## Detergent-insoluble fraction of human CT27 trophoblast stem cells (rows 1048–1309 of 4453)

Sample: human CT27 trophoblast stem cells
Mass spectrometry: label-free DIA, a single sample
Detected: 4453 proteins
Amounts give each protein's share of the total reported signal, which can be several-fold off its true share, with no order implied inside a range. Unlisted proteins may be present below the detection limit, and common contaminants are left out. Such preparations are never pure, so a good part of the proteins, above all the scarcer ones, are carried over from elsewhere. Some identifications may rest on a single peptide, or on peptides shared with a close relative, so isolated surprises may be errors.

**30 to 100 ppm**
gene name,protein,annotated in
AAAS,Aladin,nucleus and nuclear pore complex
AAK1,AP2-associated protein kinase 1,cell membrane and membrane
ABCF1,ATP-binding cassette sub-family F member 1,cytoplasm and nucleus
ABLIM1,Actin-binding LIM protein 1,cytoplasm and cytoskeleton
ACADVL,"Very long-chain specific acyl-CoA dehydrogenase, mitochondrial",mitochondrion
ADGRL3,Adhesion G protein-coupled receptor L3,cell membrane and postsynaptic cell membrane
AFF4,AF4/FMR2 family member 4,nucleus and chromosome
AFG2B,ATPase family gene 2 protein homolog B,cytoplasm and cytoskeleton
AGPAT5,1-acyl-sn-glycerol-3-phosphate acyltransferase epsilon,endoplasmic reticulum and nucleus
AKAP8L,A-kinase anchor protein 8-like,nucleus and pml body
ALPP,"Alkaline phosphatase, placental type",cell membrane
AP1B1,AP-1 complex subunit beta-1,Golgi and cytoplasmic vesicle
AP2A2,AP-2 complex subunit alpha-2,cell membrane and membrane
ARG2,"Arginase-2, mitochondrial",mitochondrion
ARID3B,AT-rich interactive domain-containing protein 3B,nucleus
ATAD1,Outer mitochondrial transmembrane helix translocase,mitochondrion and peroxisome
ATP5F1D,"ATP synthase F(1) complex subunit delta, mitochondrial",mitochondrion
ATP5PD,"ATP synthase peripheral stalk subunit d, mitochondrial",mitochondrion
BAG3,BAG family molecular chaperone regulator 3,nucleus and cytoplasm
BST1,ADP-ribosyl cyclase/cyclic ADP-ribose hydrolase 2,cell membrane
C11orf98,Uncharacterized protein C11orf98,
C1orf52,UPF0690 protein C1orf52,
C6orf132,Uncharacterized protein C6orf132,
CCDC174,Coiled-coil domain-containing protein 174,nucleus
CCT5,T-complex protein 1 subunit epsilon,cytoplasm and cytoskeleton
CD2BP2,CD2 antigen cytoplasmic tail-binding protein 2,cytoplasm and nucleus
CD55,Complement decay-accelerating factor,cell membrane and secreted
CD9,CD9 antigen,cell membrane and membrane
CDC37,Hsp90 co-chaperone Cdc37,cytoplasm
CDC73,Parafibromin,nucleus
CDH3,Cadherin-3,cell membrane
CENPV,Centromere protein V,chromosome and centromere
CFL1,Cofilin-1,nucleus and cytoplasm
CGNL1,Cingulin-like protein 1,cell junction and tight junction
CHAF1A,Chromatin assembly factor 1 subunit A,nucleus
CHCHD2,Coiled-coil-helix-coiled-coil-helix domain-containing protein 2,nucleus and mitochondrion
CIRBP,Cold-inducible RNA-binding protein,nucleus and nucleoplasm
CKAP4,Cytoskeleton-associated protein 4,endoplasmic reticulum and cell membrane
CLIC4,Chloride intracellular channel protein 4,cytoplasm and cytoskeleton
CNPY2,Protein canopy homolog 2,endoplasmic reticulum
COBL,Protein cordon-bleu,cell membrane and cytoplasm
COIL,Coilin,nucleus and cajal body
COX17,Cytochrome c oxidase copper chaperone,mitochondrion and cytoplasm
CSDE1,Cold shock domain-containing protein E1,cytoplasm and stress granule
CSE1L,Exportin-2,cytoplasm and nucleus
CSNK1D,Casein kinase I isoform delta,cytoplasm and nucleus
CWC22,Pre-mRNA-splicing factor CWC22 homolog,nucleus
DARS2,"Aspartate--tRNA ligase, mitochondrial",mitochondrion
DBT,"Lipoamide acyltransferase component of branched-chain alpha-keto acid dehydrogenase complex, mitochondrial",mitochondrion
DDX39A,ATP-dependent RNA helicase DDX39A,nucleus and cytoplasm
DDX41,Probable ATP-dependent RNA helicase DDX41,nucleus and cytoplasm
DDX51,ATP-dependent RNA helicase DDX51,nucleus and nucleolus
DENR,Density-regulated protein,cytoplasm
DHX30,ATP-dependent RNA helicase DHX30,cytoplasm and mitochondrion
DHX37,Probable ATP-dependent RNA helicase DHX37,nucleus and nucleolus
DHX8,ATP-dependent RNA helicase DHX8,nucleus
DLST,"Dihydrolipoyllysine-residue succinyltransferase component of 2-oxoglutarate dehydrogenase complex, mitochondrial",mitochondrion and nucleus
DNAJB11,DnaJ homolog subfamily B member 11,endoplasmic reticulum
DNAJC3,DnaJ homolog subfamily C member 3,endoplasmic reticulum
DNMT1,DNA (cytosine-5)-methyltransferase 1,nucleus
DOCK9,Dedicator of cytokinesis protein 9,endomembrane system
ECSIT,"Evolutionarily conserved signaling intermediate in Toll pathway, mitochondrial",cytoplasm and nucleus
EEF1G,Elongation factor 1-gamma,
EHMT1,Histone-lysine N-methyltransferase EHMT1,nucleus and chromosome
EIF3C,Eukaryotic translation initiation factor 3 subunit C,cytoplasm
EIF4G2,Eukaryotic translation initiation factor 4 gamma 2,
EIF5,Eukaryotic translation initiation factor 5,cytoplasm
EIF5A,Eukaryotic translation initiation factor 5A-1,cytoplasm and nucleus
EMC7,Endoplasmic reticulum membrane protein complex subunit 7,endoplasmic reticulum
EPB41L1,Band 4.1-like protein 1,cytoplasm and cytoskeleton
EPB41L5,Band 4.1-like protein 5,cytoplasm and cell junction
ERP44,Endoplasmic reticulum resident protein 44,endoplasmic reticulum
ESRP1,Epithelial splicing regulatory protein 1,nucleus
ETHE1,"Persulfide dioxygenase ETHE1, mitochondrial",cytoplasm and nucleus
EZH2,Histone-lysine N-methyltransferase EZH2,nucleus
F11R,Junctional adhesion molecule A,cell junction and tight junction
FAM3C,Protein FAM3C,secreted and cytoplasmic vesicle
FDFT1,Squalene synthase,endoplasmic reticulum
FKBP1A,Peptidyl-prolyl cis-trans isomerase FKBP1A,cytoplasm and cytosol
FOXK1,Forkhead box protein K1,nucleus and cytoplasm
FXR2,RNA-binding protein FXR2,cytoplasm and cytoplasmic ribonucleoprotein granule
GARS1,Glycine--tRNA ligase,cytoplasm and cell projection
GATAD2A,Transcriptional repressor p66-alpha,nucleus and chromosome
GGH,Gamma-glutamyl hydrolase,secreted and extracellular space
GLDC,"Glycine dehydrogenase (decarboxylating), mitochondrial",mitochondrion
GLIPR2,Golgi-associated plant pathogenesis-related protein 1,Golgi
GNAI3,Guanine nucleotide-binding protein G(i) subunit alpha-3,cytoplasm and cell membrane
GNB1,Guanine nucleotide-binding protein G(I)/G(S)/G(T) subunit beta-1,
GOT2,"Aspartate aminotransferase, mitochondrial",mitochondrion and cell membrane
GTF2H2/GTF2H2C,General transcription factor IIH subunit 2,nucleus
GTF3C2,General transcription factor 3C polypeptide 2,nucleus
HDGF,Hepatoma-derived growth factor,nucleus and cytoplasm
HINT2,Adenosine 5'-monophosphoramidase HINT2,mitochondrion
HIRA,Protein HIRA,nucleus and pml body
HMGN1,Non-histone chromosomal protein HMG-14,nucleus and cytoplasm
HYOU1,Hypoxia up-regulated protein 1,endoplasmic reticulum
IGF2R,Cation-independent mannose-6-phosphate receptor,Golgi and endosome membrane
ISG20L2,Interferon-stimulated 20 kDa exonuclease-like 2,nucleus and nucleolus
KIDINS220,Kinase D-interacting substrate of 220 kDa,membrane and late endosome
KIF23,Kinesin-like protein KIF23,nucleus and cytoplasm
KIF4A,Chromosome-associated kinesin KIF4A,nucleus and cytoplasm
L1RE1,LINE-1 retrotransposable element ORF1 protein,nucleus and nucleolus
LETM1,Mitochondrial proton/calcium exchanger protein,mitochondrion
LONP1,"Lon protease homolog, mitochondrial",mitochondrion
LRPAP1,Alpha-2-macroglobulin receptor-associated protein,rough endoplasmic reticulum lumen and endoplasmic reticulum
LSM3,U6 snRNA-associated Sm-like protein LSm3,nucleus
MAFF,Transcription factor MafF,nucleus
MAGEB2,Melanoma-associated antigen B2,
MAP4,Microtubule-associated protein 4,cytoplasm and cytoskeleton
MBD3,Methyl-CpG-binding domain protein 3,nucleus and chromosome
MESD,LRP chaperone MESD,endoplasmic reticulum
MRM3,"rRNA methyltransferase 3, mitochondrial",mitochondrion
MRPL12,Large ribosomal subunit protein bL12m,mitochondrion
MRPL19,Large ribosomal subunit protein bL19m,mitochondrion
MRPL46,Large ribosomal subunit protein mL46,mitochondrion
MRPL49,Large ribosomal subunit protein mL49,mitochondrion
MRPS12,Small ribosomal subunit protein uS12m,mitochondrion
MRPS14,Small ribosomal subunit protein uS14m,mitochondrion
MRPS22,Small ribosomal subunit protein mS22,mitochondrion
MRPS23,Small ribosomal subunit protein mS23,mitochondrion
MRPS31,Small ribosomal subunit protein mS31,mitochondrion
MRRF,"Ribosome-recycling factor, mitochondrial",mitochondrion
MTCH1,Mitochondrial carrier homolog 1,mitochondrion
MTX2,Metaxin-2,mitochondrion
MYLK,"Myosin light chain kinase, smooth muscle",cytoplasm and cell projection
MYO5B,Unconventional myosin-Vb,cytoplasm
NDUFB3,NADH dehydrogenase [ubiquinone] 1 beta subcomplex subunit 3,mitochondrion
NDUFS2,"NADH dehydrogenase [ubiquinone] iron-sulfur protein 2, mitochondrial",mitochondrion
NDUFS8,"NADH dehydrogenase [ubiquinone] iron-sulfur protein 8, mitochondrial",mitochondrion
NKAPD1,Uncharacterized protein NKAPD1,
NME1,Nucleoside diphosphate kinase A,cytoplasm and nucleus
NOP53,Ribosome biogenesis protein NOP53,nucleus and nucleolus
NPTN,Neuroplastin,cell membrane and postsynaptic density
NR2F6,Nuclear receptor subfamily 2 group F member 6,nucleus
NSUN2,RNA cytosine C(5)-methyltransferase NSUN2,nucleus and nucleolus
NUP107,Nuclear pore complex protein Nup107,nucleus and nuclear pore complex
NUP160,Nuclear pore complex protein Nup160,nucleus and nuclear pore complex
NUP205,Nuclear pore complex protein Nup205,nucleus and nuclear pore complex
NUP43,Nucleoporin Nup43,chromosome and centromere
NUP54,Nucleoporin p54,nucleus and nuclear pore complex
NUP58,Nucleoporin p58/p45,nucleus and nuclear pore complex
NUP85,Nuclear pore complex protein Nup85,nucleus and nuclear pore complex
NUP88,Nuclear pore complex protein Nup88,nucleus and nuclear pore complex
OAT,"Ornithine aminotransferase, mitochondrial",mitochondrion
PAG1,Phosphoprotein associated with glycosphingolipid-enriched microdomains 1,cell membrane
PAICS,Bifunctional phosphoribosylaminoimidazole carboxylase/phosphoribosylaminoimidazole succinocarboxamide synthetase,
PAXBP1,PAX3- and PAX7-binding protein 1,nucleus
PDE12,"2',5'-phosphodiesterase 12",mitochondrion
PDIA5,Protein disulfide-isomerase A5,endoplasmic reticulum
PDLIM7,PDZ and LIM domain protein 7,cytoplasm and cytoskeleton
PGD,"6-phosphogluconate dehydrogenase, decarboxylating",cytoplasm
PHF14,PHD finger protein 14,nucleus and chromosome
PHGDH,D-3-phosphoglycerate dehydrogenase,
PHIP,PH-interacting protein,nucleus
PIK3C2A,Phosphatidylinositol 4-phosphate 3-kinase C2 domain-containing subunit alpha,cell membrane and cytoplasmic vesicle
PIP5K1A,Phosphatidylinositol 4-phosphate 5-kinase type-1 alpha,cell membrane and cytoplasm
PITRM1,"Presequence protease, mitochondrial",mitochondrion
PNKP,Bifunctional polynucleotide phosphatase/kinase,nucleus and chromosome
POGZ,Pogo transposable element with ZNF domain,nucleus and chromosome
POLR1D,DNA-directed RNA polymerases I and III subunit RPAC2,nucleus and nucleolus
POP7,Ribonuclease P protein subunit p20,nucleus and nucleolus
POR,NADPH--cytochrome P450 reductase,endoplasmic reticulum
PPIL3,Peptidyl-prolyl cis-trans isomerase-like 3,
PPM1G,Protein phosphatase 1G,cytoplasm and membrane
PPP1CA,Serine/threonine-protein phosphatase PP1-alpha catalytic subunit,cytoplasm and nucleus
PPP1R9B,Neurabin-2,cytoplasm and cytoskeleton
PPP2CA,Serine/threonine-protein phosphatase 2A catalytic subunit alpha isoform,cytoplasm and nucleus
PPP2CB,Serine/threonine-protein phosphatase 2A catalytic subunit beta isoform,cytoplasm and nucleus
PPT1,Palmitoyl-protein thioesterase 1,lysosome and secreted
PRP4K,Serine/threonine-protein kinase PRP4 homolog,nucleus and chromosome
PRPF3,U4/U6 small nuclear ribonucleoprotein Prp3,nucleus
PRSS12,Neurotrypsin,secreted
PSMC2,26S proteasome regulatory subunit 7,cytoplasm
PUF60,Poly(U)-binding-splicing factor PUF60,nucleus
PUS7L,Pseudouridylate synthase PUS7L,
RAB11B,Ras-related protein Rab-11B,recycling endosome membrane and cytoplasmic vesicle
RAB14,Ras-related protein Rab-14,recycling endosome and early endosome membrane
RALA,Ras-related protein Ral-A,cell membrane and cleavage furrow
RANBP2,E3 SUMO-protein ligase RanBP2,nucleus and nuclear pore complex
RBBP7,Histone-binding protein RBBP7,nucleus
RBM19,Probable RNA-binding protein 19,nucleus and nucleolus
RBM28,RNA-binding protein 28,nucleus and nucleolus
RBM34,RNA-binding protein 34,nucleus and nucleolus
RBM42,RNA-binding protein 42,nucleus and cytoplasm
RBPMS,RNA-binding protein with multiple splicing,nucleus and cytoplasm
RCN3,Reticulocalbin-3,endoplasmic reticulum
RCOR1,REST corepressor 1,nucleus
REXO4,RNA exonuclease 4,nucleus and nucleolus
RGPD4,RanBP2-like and GRIP domain-containing protein 4,
RIF1,Telomere-associated protein RIF1,nucleus and chromosome
RING1,E3 ubiquitin-protein ligase RING1,nucleus
RPA1,Replication protein A 70 kDa DNA-binding subunit,nucleus and pml body
RPL32,Large ribosomal subunit protein eL32,cytoplasm
RPL36A,Large ribosomal subunit protein eL42,cytoplasm
RPL38,Large ribosomal subunit protein eL38,cytoplasm
RPLP0,Large ribosomal subunit protein uL10,nucleus and cytoplasm
RPS19BP1,Active regulator of SIRT1,nucleus and nucleolus
RPS21,Small ribosomal subunit protein eS21,cytoplasm and cytosol
RRP12,RRP12-like protein,nucleus and nucleolus
RSF1,Remodeling and spacing factor 1,nucleus
S100A6,Protein S100-A6,nucleus and cytoplasm
SCAMP2,Secretory carrier-associated membrane protein 2,Golgi and recycling endosome membrane
SCRIB,Protein scribble homolog,cell membrane and cell junction
SDF2,Stromal cell-derived factor 2,secreted
SEC22B,Vesicle-trafficking protein SEC22b,endoplasmic reticulum and Golgi
SEPTIN2,Septin-2,cytoplasm and cytoskeleton
SET,Protein SET,cytoplasm and cytosol
SF3B4,Splicing factor 3B subunit 4,nucleus
SLC1A5,Neutral amino acid transporter B(0),cell membrane and melanosome
SLC7A5,Large neutral amino acids transporter small subunit 1,apical cell membrane and cell membrane
SMARCA1,SWI/SNF-related matrix-associated actin-dependent regulator of chromatin subfamily A member 1,nucleus and chromosome
SMARCE1,SWI/SNF-related matrix-associated actin-dependent regulator of chromatin subfamily E member 1,nucleus
SNRPB,Small nuclear ribonucleoprotein-associated proteins B and B',cytoplasm and cytosol
SNRPF,Small nuclear ribonucleoprotein F,cytoplasm and cytosol
SOD1,Superoxide dismutase [Cu-Zn],cytoplasm and nucleus
SPECC1,Cytospin-B,nucleus and membrane
SPOUT1,28S rRNA (uridine-N(3))-methyltransferase,cytoplasm and cytoskeleton
SRP68,Signal recognition particle subunit SRP68,cytoplasm and nucleus
SRPK1,SRSF protein kinase 1,cytoplasm and nucleus
SSB,Lupus La protein,nucleus
SSR1,Translocon-associated protein subunit alpha,endoplasmic reticulum
SSR4,Translocon-associated protein subunit delta,endoplasmic reticulum
STMN1,Stathmin,cytoplasm and cytoskeleton
SUMO1,Small ubiquitin-related modifier 1,nucleus and cytoplasm
SUN2,SUN domain-containing protein 2,nucleus and endosome membrane
SUPT5H,Transcription elongation factor SPT5,nucleus
SURF6,Surfeit locus protein 6,nucleus and nucleoplasm
TAF4,Transcription initiation factor TFIID subunit 4,nucleus
TCIRG1,V-type proton ATPase 116 kDa subunit a 3,membrane
TFIP11,Tuftelin-interacting protein 11,cytoplasm and nucleus
THOC2,THO complex subunit 2,nucleus and cytoplasm
THOC5,THO complex subunit 5,nucleus and cytoplasm
THOC6,THO complex subunit 6,nucleus
TMEM201,Transmembrane protein 201,nucleus and cytoplasm
TMEM214,Transmembrane protein 214,endoplasmic reticulum
TMX2,Thioredoxin-related transmembrane protein 2,endoplasmic reticulum and mitochondrion
TOMM70,Mitochondrial import receptor subunit TOM70,mitochondrion
TPRN,Taperin,cell projection and stereocilium
TPX2,Targeting protein for Xklp2,nucleus and cytoplasm
TUT4,Terminal uridylyltransferase 4,nucleus and cytoplasm
UBAP2L,Ubiquitin-associated protein 2-like,nucleus and chromosome
UBE2D3,Ubiquitin-conjugating enzyme E2 D3,cell membrane and endosome membrane
UBE2M,NEDD8-conjugating enzyme Ubc12,
UTP11,Probable U3 small nucleolar RNA-associated protein 11,nucleus and nucleolus
UTP4,U3 small nucleolar RNA-associated protein 4 homolog,nucleus and nucleolus
VAMP8,Vesicle-associated membrane protein 8,lysosome and early endosome membrane
VAT1,Synaptic vesicle membrane protein VAT-1 homolog,cytoplasm and mitochondrion
VRK2,Serine/threonine-protein kinase VRK2,cytoplasm and endoplasmic reticulum
VRK3,Serine/threonine-protein kinase VRK3,nucleus and cytoplasm
WDR12,Ribosome biogenesis protein WDR12,nucleus and nucleolus
WDR3,WD repeat-containing protein 3,nucleus and nucleolus
WDR33,pre-mRNA 3' end processing protein WDR33,nucleus
WWP1,NEDD4-like E3 ubiquitin-protein ligase WWP1,cytoplasm and cell membrane
XRCC1,DNA repair protein XRCC1,nucleus and chromosome
YAP1,Transcriptional coactivator YAP1,cytoplasm and nucleus
YWHAG,14-3-3 protein gamma,cytoplasm and cytosol
YWHAZ,14-3-3 protein zeta/delta,cytoplasm and melanosome
ZCCHC9,Zinc finger CCHC domain-containing protein 9,nucleus and nucleolus
ZNF346,Zinc finger protein 346,nucleus and nucleolus
ZNF687,Zinc finger protein 687,cytoplasm and nucleus
ZRANB2,Zinc finger Ran-binding domain-containing protein 2,nucleus
ZYX,Zyxin,cytoplasm and cytoskeleton